Title: Protein content of untreated pig retinal explants cultured after optic nerve cut

Retinas from adolescent pigs were cut into small explants and cultured for 24 hours in serum-free neurobasal medium with B27 and N2 supplements. The optic nerve is severed at slaughter, which sets off retinal ganglion cell degeneration, so these explants serve as an ex vivo model of glaucoma-like neuronal loss. These are the untreated explants, without any added peptide.

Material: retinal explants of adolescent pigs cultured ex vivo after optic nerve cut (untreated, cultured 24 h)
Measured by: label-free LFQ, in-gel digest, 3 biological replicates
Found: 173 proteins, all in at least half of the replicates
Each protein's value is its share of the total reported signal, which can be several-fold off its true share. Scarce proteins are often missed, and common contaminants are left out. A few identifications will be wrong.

Gene	Accession	Name	Organism	Abundance (%)
GAPDH	P00355	Glyceraldehyde-3-phosphate dehydrogenase	Sus scrofa	6.7
HBB	P02067	Hemoglobin subunit beta	Sus scrofa	6.2
ENO1	P06733	Alpha-enolase	Homo sapiens	4
CKB	Q29594	Creatine kinase B-type	Sus scrofa	4
TUBA1B	Q2XVP4	Tubulin alpha-1B chain	Sus scrofa	3.6
GOT2	P00506	Aspartate aminotransferase, mitochondrial	Sus scrofa	3.5
LDHB	P00336	L-lactate dehydrogenase B chain	Sus scrofa	3.1
MDH2	P00346	Malate dehydrogenase, mitochondrial	Sus scrofa	3.1
HBA	P01965	Hemoglobin subunit alpha	Sus scrofa	2.8
SAG	P79260	S-arrestin	Sus scrofa	2.6
YWHAE	P62258	14-3-3 protein epsilon	Homo sapiens	2.6
PKM	P14618	Pyruvate kinase PKM	Homo sapiens	2.6
GSTP1	P80031	Glutathione S-transferase P	Sus scrofa	2.5
TUBB4B	P68371	Tubulin beta-4B chain	Homo sapiens	2.2
MDH1	P11708	Malate dehydrogenase, cytoplasmic	Sus scrofa	2
TPI1	Q29371	Triosephosphate isomerase	Sus scrofa	1.9
ACTG1	P63261	Actin, cytoplasmic 2	Homo sapiens	1.9
GNB1	P62873	Guanine nucleotide-binding protein G(I)/G(S)/G(T) subunit beta-1	Homo sapiens	1.8
PGAM1	P18669	Phosphoglycerate mutase 1	Homo sapiens	1.7
ATP5F1A	P80021	ATP synthase F(1) complex subunit alpha, mitochondrial	Sus scrofa	1.7
ATP5F1B	P06576	ATP synthase F(1) complex subunit beta, mitochondrial	Homo sapiens	1.5
GPI	P08059	Glucose-6-phosphate isomerase	Sus scrofa	1.5
GLUL	P46410	Glutamine synthetase	Sus scrofa	1.4
HSP90AA1	O02705	Heat shock protein HSP 90-alpha	Sus scrofa	1.3
CA2	P00918	Carbonic anhydrase 2	Homo sapiens	1.2
CFL1	P10668	Cofilin-1	Sus scrofa	1.1
ATP1A3	P13637	Sodium/potassium-transporting ATPase subunit alpha-3	Homo sapiens	1.1
CKMT1	Q29577	Creatine kinase U-type, mitochondrial	Sus scrofa	1
HSPA8	P11142	Heat shock cognate 71 kDa protein	Homo sapiens	1
PPIA	P62936	Peptidyl-prolyl cis-trans isomerase A	Sus scrofa	0.96
DPYSL2	Q16555	Dihydropyrimidinase-related protein 2	Homo sapiens	0.95
YWHAZ	P63104	14-3-3 protein zeta/delta	Homo sapiens	0.94
ALDOC	P09972	Fructose-bisphosphate aldolase C	Homo sapiens	0.85
VIM	P02543	Vimentin	Sus scrofa	0.82
CLTC	Q00610	Clathrin heavy chain 1	Homo sapiens	0.8
ENO3	Q1KYT0	Beta-enolase	Sus scrofa	0.77
UBE2V2	Q15819	Ubiquitin-conjugating enzyme E2 variant 2	Homo sapiens	0.75
SLC25A6/SLC25A4	P12236	ADP/ATP translocase 3	Sus scrofa	0.71
VDAC1	Q9MZ16	Non-selective voltage-gated ion channel VDAC1	Sus scrofa	0.69
RCVRN	P35243	Recoverin	Homo sapiens	0.59
NME1	P15531	Nucleoside diphosphate kinase A	Homo sapiens	0.57
PRDX2	P52552	Peroxiredoxin-2	Sus scrofa	0.57
PEBP1	P30086	Phosphatidylethanolamine-binding protein 1	Homo sapiens	0.56
CALB2	P22676	Calretinin	Homo sapiens	0.51
GLUD1/GLUD2	P00367	Glutamate dehydrogenase 1, mitochondrial	Homo sapiens	0.5
RLBP1	P12271	Retinaldehyde-binding protein 1	Homo sapiens	0.49
H2AC14/H2AC12/H2AJ/…	Q99878	Histone H2A type 1-J	Homo sapiens	0.45
PGK1	Q7SIB7	Phosphoglycerate kinase 1	Sus scrofa	0.42
GNAT1	P11488	Guanine nucleotide-binding protein G(t) subunit alpha-1	Homo sapiens	0.41
CRABP1	P29762	Cellular retinoic acid-binding protein 1	Homo sapiens	0.41
ATP6V1E1	P36543	V-type proton ATPase subunit E 1	Homo sapiens	0.4
ARF1/ARF3/ARF5	P84077	ADP-ribosylation factor 1	Homo sapiens	0.37
LGALS1	Q49I35	Galectin-1	Sus scrofa	0.36
PARK7	Q99497	Parkinson disease protein 7	Homo sapiens	0.35
RHO	O18766	Rhodopsin	Sus scrofa	0.35
VAMP2/VAMP3	P63027	Vesicle-associated membrane protein 2	Homo sapiens	0.33
LDHA	P00339	L-lactate dehydrogenase A chain	Sus scrofa	0.33
ATP5ME	Q9MYT8	ATP synthase F(0) complex subunit e, mitochondrial	Sus scrofa	0.29
SOD1	P04178	Superoxide dismutase [Cu-Zn]	Sus scrofa	0.29
ATP5MF	Q95339	ATP synthase F(0) complex subunit f, mitochondrial	Sus scrofa	0.28
HMGB1	P12682	High mobility group protein B1	Sus scrofa	0.27
MIF	P80928	Macrophage migration inhibitory factor	Sus scrofa	0.26
ATP5PO	Q2EN81	ATP synthase peripheral stalk subunit OSCP, mitochondrial	Sus scrofa	0.26
PRDX1	Q06830	Peroxiredoxin-1	Homo sapiens	0.25
P62802	P62802	Histone H4	Sus scrofa	0.24
RS1	O15537	Retinoschisin	Homo sapiens	0.23
VDAC2	Q9MZ15	Non-selective voltage-gated ion channel VDAC2	Sus scrofa	0.22
CRYAB	Q7M2W6	Alpha-crystallin B chain	Sus scrofa	0.22
HPRT1	Q45FY6	Hypoxanthine-guanine phosphoribosyltransferase	Sus scrofa	0.22
YWHAB	P31946	14-3-3 protein beta/alpha	Homo sapiens	0.2
COX4I1	Q95283	Cytochrome c oxidase subunit 4 isoform 1, mitochondrial	Sus scrofa	0.2
HSPA1B/HSPA1A	Q6S4N2	Heat shock 70 kDa protein 1B	Sus scrofa	0.2
TUBB	Q767L7	Tubulin beta chain	Sus scrofa	0.2
SLC2A1	P20303	Solute carrier family 2, facilitated glucose transporter member 1	Sus scrofa	0.19
ALDOA	P04075	Fructose-bisphosphate aldolase A	Homo sapiens	0.19
GFAP	P14136	Glial fibrillary acidic protein	Homo sapiens	0.18
EEF1A1P5/EEF1A1/EEF1A2	Q5VTE0	Putative elongation factor 1-alpha-like 3	Homo sapiens	0.17
H3-3A	Q71LE2	Histone H3.3	Sus scrofa	0.17
YWHAG	P61981	14-3-3 protein gamma	Homo sapiens	0.17
CS	P00889	Citrate synthase, mitochondrial	Sus scrofa	0.16
SLC25A5	P05141	ADP/ATP translocase 2	Homo sapiens	0.16
YWHAH	Q04917	14-3-3 protein eta	Homo sapiens	0.16
GUK1	P31006	Guanylate kinase	Sus scrofa	0.16
GNAO1	P09471	Guanine nucleotide-binding protein G(o) subunit alpha	Homo sapiens	0.16
ACO2	P16276	Aconitate hydratase, mitochondrial	Sus scrofa	0.16
GLO1	Q04760	Lactoylglutathione lyase	Homo sapiens	0.16
PRDX3	P30048	Thioredoxin-dependent peroxide reductase, mitochondrial	Homo sapiens	0.16
MT-CO2	P50667	Cytochrome c oxidase subunit 2	Sus scrofa	0.15
GOT1	P00503	Aspartate aminotransferase, cytoplasmic	Sus scrofa	0.15
PPA1	Q15181	Inorganic pyrophosphatase	Homo sapiens	0.15
TUBB2A/TUBB2B	Q13885	Tubulin beta-2A chain	Homo sapiens	0.15
YWHAQ	P27348	14-3-3 protein theta	Homo sapiens	0.15
ENO2	P09104	Gamma-enolase	Homo sapiens	0.14
TUBA1A/TUBA3D/TUBA3C/…	Q71U36	Tubulin alpha-1A chain	Sus scrofa	0.14
HK1	P19367	Hexokinase-1	Homo sapiens	0.14
COX6C	A1XQT2	Cytochrome c oxidase subunit 6C	Sus scrofa	0.14
HSPA5	P11021	Endoplasmic reticulum chaperone BiP	Homo sapiens	0.13
ANXA5	P08758	Annexin A5	Homo sapiens	0.13
HNRNPA2B1	P22626	Heterogeneous nuclear ribonucleoproteins A2/B1	Homo sapiens	0.12
PRDX5	P30044	Peroxiredoxin-5, mitochondrial	Homo sapiens	0.12
HSPD1	P10809	60 kDa heat shock protein, mitochondrial	Homo sapiens	0.12
RTN4	Q9NQC3	Reticulon-4	Homo sapiens	0.11
HSPE1	P61604	10 kDa heat shock protein, mitochondrial	Homo sapiens	0.11
TXN	P82460	Thioredoxin	Sus scrofa	0.11
SYT1	P21579	Synaptotagmin-1	Homo sapiens	0.11
NCAM1	P13591	Neural cell adhesion molecule 1	Homo sapiens	0.11
RTN1	Q16799	Reticulon-1	Homo sapiens	0.11
ATP6V1A	P38606	V-type proton ATPase catalytic subunit A	Homo sapiens	0.1
IDH3A	P50213	Isocitrate dehydrogenase [NAD] subunit alpha, mitochondrial	Homo sapiens	0.1
CCT3	P49368	T-complex protein 1 subunit gamma	Homo sapiens	0.1
SAG	P10523	S-arrestin	Homo sapiens	0.098
ANP32A/ANP32B	P39687	Acidic leucine-rich nuclear phosphoprotein 32 family member A	Homo sapiens	0.094
TALDO1	P37837	Transaldolase	Homo sapiens	0.094
PFKM	Q2HYU2	ATP-dependent 6-phosphofructokinase, muscle type	Sus scrofa	0.089
GDI1	P31150	Rab GDP dissociation inhibitor alpha	Homo sapiens	0.088
RAN	P62826	GTP-binding nuclear protein Ran	Homo sapiens	0.083
UBE2N/UBE2NL	P61088	Ubiquitin-conjugating enzyme E2 N	Homo sapiens	0.082
CA3	Q5S1S4	Carbonic anhydrase 3	Sus scrofa	0.077
PGM1	P36871	Phosphoglucomutase-1	Homo sapiens	0.074
HSP90B1	Q29092	Endoplasmin	Sus scrofa	0.072
HNRNPD/HNRNPDL	Q14103	Heterogeneous nuclear ribonucleoprotein D0	Homo sapiens	0.07
ATP6V1B2	P21281	V-type proton ATPase subunit B, brain isoform	Homo sapiens	0.07
STXBP1	P61764	Syntaxin-binding protein 1	Homo sapiens	0.069
RAB3D	O95716	Ras-related protein Rab-3D	Homo sapiens	0.067
SNRPD3	P62318	Small nuclear ribonucleoprotein Sm D3	Homo sapiens	0.065
ARL3	Q52NJ4	ADP-ribosylation factor-like protein 3	Sus scrofa	0.061
ARR3	Q7YS78	Arrestin-C	Sus scrofa	0.06
CANX	P27824	Calnexin	Homo sapiens	0.057
HSP90AB1	P08238	Heat shock protein HSP 90-beta	Homo sapiens	0.057
RAB1B/RAB1A	Q06AU7	Ras-related protein Rab-1B	Sus scrofa	0.055
PDIA3	P30101	Protein disulfide-isomerase A3	Homo sapiens	0.055
PSMA6	P60900	Proteasome subunit alpha type-6	Homo sapiens	0.051
PRDX6	Q9TSX9	Peroxiredoxin-6	Sus scrofa	0.05
PDC/PDCL	P20941	Phosducin	Homo sapiens	0.049
SLC25A3	Q00325	Solute carrier family 25 member 3	Homo sapiens	0.047
ERP29	P30040	Endoplasmic reticulum resident protein 29	Homo sapiens	0.046
ATP1A1	P05023	Sodium/potassium-transporting ATPase subunit alpha-1	Homo sapiens	0.045
RAB2A/RAB2B	P61019	Ras-related protein Rab-2A	Homo sapiens	0.044
H1-2/H1-4/H1-3/…	P16403	Histone H1.2	Sus scrofa	0.042
CALR	P28491	Calreticulin	Sus scrofa	0.036
SUCLG1	O19069	Succinate--CoA ligase [ADP/GDP-forming] subunit alpha, mitochondrial	Sus scrofa	0.036
CTSD	P00795	Cathepsin D	Sus scrofa	0.035
HINT1	P49773	Adenosine 5'-monophosphoramidase HINT1	Homo sapiens	0.034
S100A1	P23297	Protein S100-A1	Homo sapiens	0.034
TKT	P29401	Transketolase	Homo sapiens	0.033
RPS18	P62272	Small ribosomal subunit protein uS13	Sus scrofa	0.032
HNRNPA1L2/HNRNPA1	Q32P51	Heterogeneous nuclear ribonucleoprotein A1-like 2	Homo sapiens	0.031
PHB1	P35232	Prohibitin 1	Homo sapiens	0.031
NAPA	P54920	Alpha-soluble NSF attachment protein	Homo sapiens	0.031
SYNGR1	O43759	Synaptogyrin-1	Homo sapiens	0.029
RAB11A	Q52NJ1	Ras-related protein Rab-11A	Sus scrofa	0.029
GPX4	P36968	Phospholipid hydroperoxide glutathione peroxidase	Sus scrofa	0.028
CCT8	P50990	T-complex protein 1 subunit theta	Homo sapiens	0.027
SKP1	P63208	S-phase kinase-associated protein 1	Homo sapiens	0.027
SET/SETSIP	Q01105	Protein SET	Homo sapiens	0.027
NDUFV2	P19404	NADH dehydrogenase [ubiquinone] flavoprotein 2, mitochondrial	Homo sapiens	0.025
EIF5AL1/EIF5A/EIF5A2	Q6IS14	Eukaryotic translation initiation factor 5A-1-like	Homo sapiens	0.025
NDUFS3	O75489	NADH dehydrogenase [ubiquinone] iron-sulfur protein 3, mitochondrial	Homo sapiens	0.022
PHB2	Q99623	Prohibitin-2	Homo sapiens	0.021
STMN1	Q6DUB7	Stathmin	Sus scrofa	0.018
TUBA4A	P68366	Tubulin alpha-4A chain	Homo sapiens	0.018
RHOA/RHOC/RHOB	P61586	Transforming protein RhoA	Homo sapiens	0.015
ATP1B1	P05027	Sodium/potassium-transporting ATPase subunit beta-1	Sus scrofa	0.014
VCP	P03974	Transitional endoplasmic reticulum ATPase	Sus scrofa	0.013
NSF	P46459	Vesicle-fusing ATPase	Homo sapiens	0.013
CCT4	P50991	T-complex protein 1 subunit delta	Homo sapiens	0.012
SNRPD2	P62316	Small nuclear ribonucleoprotein Sm D2	Sus scrofa	0.012
RPS19	Q29308	Small ribosomal subunit protein eS19	Sus scrofa	0.0097
ACTN1/ACTN4	P12814	Alpha-actinin-1	Homo sapiens	0.0078
PYGM/PYGB/PYGL	P11217	Glycogen phosphorylase, muscle form	Homo sapiens	0.0053
EEF2	P13639	Elongation factor 2	Homo sapiens	0.0052
AHCY	Q710C4	Adenosylhomocysteinase	Sus scrofa	0.0049
SUCLA2	Q9P2R7	Succinate--CoA ligase [ADP-forming] subunit beta, mitochondrial	Homo sapiens	0.0026

Glycolytic enzymes such as GAPDH, alpha-enolase and pyruvate kinase rank high, consistent with the retina's heavy reliance on glycolysis. Photoreceptor phototransduction proteins (S-arrestin, recoverin, rod transducin alpha) and Müller glia markers (glutamine synthetase, retinaldehyde-binding protein 1) are detected alongside them. Hemoglobin chains are prominent because the tissue retains blood from its vessels.